Title: Gastrotropin (FABP6), Sus scrofa

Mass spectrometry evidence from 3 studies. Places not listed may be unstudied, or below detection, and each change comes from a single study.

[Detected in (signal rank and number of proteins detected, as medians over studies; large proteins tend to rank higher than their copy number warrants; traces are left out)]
- ileal contents: #120 of 270 (1 study)
- jejunum: #740 of 3500 (1 study)
- blood plasma: #590 of 1000 (1 study)
- proximal colon: #1200 of 3500 (1 study)